## Methyltransferase type 11 domain-containing protein (LMXM_26_2000) in Leishmania mexicana [E9AYI0]

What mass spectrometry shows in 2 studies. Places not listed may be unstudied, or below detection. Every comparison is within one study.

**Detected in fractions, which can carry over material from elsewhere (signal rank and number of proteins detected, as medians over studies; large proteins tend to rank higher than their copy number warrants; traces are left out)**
metacyclic promastigotes, flagella (Leishmania amazonensis with Leishmania mexicana with Leishmania infantum) — rank 1000 of 9100 (1 study)

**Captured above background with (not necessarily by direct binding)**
probe 1 pull-down vs DMSO no-probe control, in live Leishmania mexicana promastigotes, streptavidin pull-down after click-chemistry labelling: 3.2x (n=2)
probe 2 pull-down vs DMSO no-probe control, in live Leishmania mexicana promastigotes, streptavidin pull-down after click-chemistry labelling: 3.9x (n=2)